**PLGRKT – Uncharacterized protein in Equus caballus [ENSECAP00000012612]**

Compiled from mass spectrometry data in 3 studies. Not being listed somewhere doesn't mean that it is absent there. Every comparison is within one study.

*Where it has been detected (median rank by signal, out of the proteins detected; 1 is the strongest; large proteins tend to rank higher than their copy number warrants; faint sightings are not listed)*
• superficial digital flexor tendon [no. 1900 of 4600 (1 study)]
• left ventricle [no. 2100 of 4500 (1 study)]
• deep digital flexor tendon [no. 2100 of 3900 (1 study)]
• left atrium [no. 2000 of 3500 (2 studies, 1300 to 2700)]
• right ventricle [no. 2500 of 4600 (1 study)]
• right atrium [no. 2600 of 4800 (1 study)]